PRAF2 PRA1 family protein 2 in Macaca fascicularis

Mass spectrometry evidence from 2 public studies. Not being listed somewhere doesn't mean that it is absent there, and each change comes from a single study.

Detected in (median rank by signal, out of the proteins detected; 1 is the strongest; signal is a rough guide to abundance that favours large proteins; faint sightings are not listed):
- spinal cord [no. 1500 of 5200 (1 study)]
- cerebral cortex [no. 1700 of 5300 (1 study)]

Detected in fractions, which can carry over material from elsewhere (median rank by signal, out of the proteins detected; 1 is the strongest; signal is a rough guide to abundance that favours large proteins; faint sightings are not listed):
- cerebral cortex, synaptosomes [no. 1000 of 7900 (1 study)]